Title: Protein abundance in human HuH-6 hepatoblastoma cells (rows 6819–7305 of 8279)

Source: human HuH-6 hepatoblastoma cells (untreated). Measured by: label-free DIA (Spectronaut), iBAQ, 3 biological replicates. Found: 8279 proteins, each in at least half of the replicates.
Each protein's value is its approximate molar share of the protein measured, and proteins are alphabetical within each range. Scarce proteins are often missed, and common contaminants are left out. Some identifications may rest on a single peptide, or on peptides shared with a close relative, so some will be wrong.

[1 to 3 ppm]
ABCC2
ACAP1
ACYP2
ADCY9
AKR1C4
ALKBH1
AMBRA1
ANKRD44
ARHGEF11
ARMC9
ATG14
ATM
BTBD10
C1QTNF3
C2
C6orf89
CCDC102A
CCDC88A
CDC42BPA
CDR2
CMIP
CRYBG1
CUL7
CYREN
DDX11
DOP1B
DUOX1
EMSY
ESRRA
EVL
FAM117B
FAM234A
FILIP1
FKBPL
GKAP1
GORAB
HDAC8
HELZ
HOXC8
INPP5A
JAKMIP2
JCAD
KHK
KIFAP3
KLF3
KRIT1
LAMC2
LSM11
MCC
MED28
MGAT5
MT-ND5
NACC2
NEGR1
NKD1
NR2C2
ODC1
PAK6
PBLD
PCNT
PRELID3B
RAB39B
RNASE10
RNF146
RTL8A
S100A1
SATB2
SLC26A6
SLC36A1
SNAPC4
SPRY1
STK39
STX1A
TASOR2
TENT5A
TESC
THEMIS2
TMEM132A
TMEM51
TOR4A
TSC22D4
TTF1
TUBGCP6
UBXN8
UQCC4
USP1
ZBTB33
ZFAND3
ZMAT3

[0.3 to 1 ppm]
ABCC3
ABCC5
ABTB2
ADAM15
ADAP1
ADAT3
ADGRG6
AEN
AFG1L
ALG6
ALKBH8
AMMECR1L
AMOTL1
ANK2
ANKRD13D
ANKRD16
ANKRD52
ANKS4B
AP3M2
AP5B1
AP5M1
APBB2
ARFGEF3
ARHGAP11A
ARHGAP19
ARHGAP21
ARHGEF17
ARHGEF26
ARHGEF5
ARNT
ASAP3
ASB6
ATAD5
ATAT1
ATCAY
ATG4A
ATP7B
B4GALT2
BACH1
BARD1
BCAR3
BIRC3
C1orf159
C3orf33
C4BPB
C6orf47
CABIN1
CACUL1
CADM4
CAMK4
CAPN5
CASKIN2
CBX4
CCNT2
CD109
CDH6
CDR2L
CENPE
CEP135
CERS1
CFAP47
CFAP97
CHFR
CIAO3
CLASRP
CLK2
CNNM4
CNTN1
COA4
COCH
COL14A1
COL6A5
CPN1
CRBN
CROCC
CTNNA2
CUEDC1
CYP1B1
DALRD3
DCUN1D3
DDX11L8
DIAPH2
DLG5
DMXL1
DNA2
DNAJB9
DNAJC14
DNM3
DOCK11
DROSHA
DUSP6
DYNC2LI1
ECHDC2
EDARADD
EFNA4
EIF2AK3
ELAC1
EML1
ENTREP1
EPC1
EPSTI1
ERBB3
ERO1B
ESCO2
ETV6
F13A1
F3
FAM210B
FAM3A
FAM76A
FBRS
FBXO17
FBXO5
FBXW8
FCGRT
FGD5
FGD6
FIRRM
FITM2
FOXO1
FRK
FRYL
FURIN
FZD5
GDAP1
GDPGP1
GGNBP2
GJB1
GK
GLS2
GNPTG
GON4L
GPR39
GRTP1
GTPBP2
HAUS7
HEATR6
HERC2
HES1
HGSNAT
HSPA12B
IFIT3
IFIT5
IFT57
IKBKB
INPP4A
ITFG2
ITGB1BP1
ITPR2
JAM3
JMJD1C
KANSL1
KAT2A
KCNJ10
KCTD3
KCTD6
KCTD7
KDM3A
KLHL11
KLHL12
KLHL42
L3MBTL2
LARP1B
LCK
LHPP
LIMD2
LIPG
LRP5
LRP8
LRRC8C
LZTR1
MAGEA12
MAML1
MANEA
MAP3K4
MAP4K2
MARCHF7
MARK1
MARVELD2
MED26
MERTK
METTL17
MFSD1
MGA
MGAT4A
MICAL1
MLX
MME
MOCS1
MORC4
MPP7
MRC2
MRNIP
MSL1
MTF2
MTNAP1
MUC19
MYCBP2
NABP2
NATD1
NCOA7
NDUFAF8
NEBL
NFIA
NFKBIA
NFX1
NPHP3
NPHP4
NPNT
NPRL3
NR6A1
NSD3
NSMAF
NTHL1
NUDT18
OCC1
OSGIN1
PABPC5
PAGR1
PAIP2
PASK
PBX1
PCYOX1L
PDK2
PDZRN3
PEX10
PHF1
PHF19
PI4KB
PIAS4
PIBF1
PIK3C2B
PIK3CB
PKNOX1
PLCB4
PLEKHA3
PLEKHN1
PLIN4
PMS2P11
POLG2
POLR3H
POM121
PPP1R16A
PPP1R35
PPP1R37
PRDM10
PRSS48
PTPN3
PTPRG
PXDN
Q6ZSV7 Putative uncharacterized protein FLJ45177
RAB28
RABGAP1L
RAD54L2
RANBP6
RAP1BL
RAP2A
RAPGEF1
RASA3
RAVER2
RBBP8
RBFA
RBM23
RELB
RGP1
RGS3
RHOD
RICTOR
RIGI
RINL
RMDN2
RNF115
RNF123
RNF128
RNF167
RNF168
RNPC3
RPUSD4
RRAD
RSPRY1
RUNX1
RUSC1
RXRB
SDHAF1
SDR39U1
SEL1L3
SEMA3B
SEMA4C
SERPING1
SETD2
SETX
SGK3
SGO2
SGPP1
SH2B1
SHB
SIK2
SIKE1
SIN3B
SIRT2
SIVA1
SLC16A3
SLC25A12
SLC25A25
SLC25A26
SLC25A40
SLC30A6
SLC30A9
SLC35A3
SLC35C2
SLC38A9
SLC4A7
SLC7A2
SLC9A6
SLC9A7
SLIT1
SLX4
SMTNL2
SNAPC1
SNX13
SNX14
SNX21
SPATA18
SPHK1
SPHK2
SPTBN2
SRCAP
SREBF2
SRSF8
SSX2IP
STARD13
STARD4
STC2
STIM2
STK11IP
STK33
SUV39H1
SYVN1
TAP2
TARBP1
TBC1D1
TBC1D2
TBCK
TCIRG1
TEAD3
TEPSIN
TEX15
TEX2
TFDP3
TFE3
TGFB2
THAP12
TMCO3
TMCO4
TMEM102
TMEM181
TMEM259
TNRC18
TPGS1
TRAF3IP2
TRDMT1
TRMT13
TTC33
TTYH3
TUBE1
TYW1
UBN1
UBR1
UBR3
UGT2A2
UNK
UPF3A
USF2
USP33
USP54
USP6NL
UVSSA
VAMP4
VANGL1
VCAM1
VPS54
XPO6
YAF2
YEATS2
ZBTB2
ZBTB21
ZCCHC13
ZCCHC4
ZMYND19
ZNF106
ZNF292
ZNF318
ZNF516
ZNF581
ZNF595
ZNF770
ZSWIM8
ZZEF1